# BDH1 – 3-hydroxybutyrate dehydrogenase 1 in Oryctolagus cuniculus [G1SZ23]

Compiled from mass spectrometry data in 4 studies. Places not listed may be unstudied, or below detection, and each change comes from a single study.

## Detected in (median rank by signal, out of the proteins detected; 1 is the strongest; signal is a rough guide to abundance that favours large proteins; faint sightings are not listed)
- heart left ventricle — #240 of 4300 (1 study)
- liver — #160 of 800 (3 studies, 160 to 260)
- liver (Oryctolagus cuniculus with Rabbit haemorrhagic disease virus) — #280 of 1200 (1 study)